## Haloferax volcanii rpoB2 (DNA-directed RNA polymerase subunit B'')

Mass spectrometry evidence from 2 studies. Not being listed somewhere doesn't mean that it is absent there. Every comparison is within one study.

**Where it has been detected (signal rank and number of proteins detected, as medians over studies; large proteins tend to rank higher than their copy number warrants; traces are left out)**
cultured cells [rank 120 of 2200 (1 study)]

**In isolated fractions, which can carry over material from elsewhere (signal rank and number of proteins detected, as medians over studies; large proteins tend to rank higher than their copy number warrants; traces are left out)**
cultured cells, soluble fraction [rank 110 of 2200 (1 study)]
cultured cells, membranes [rank 200 of 2200 (1 study)]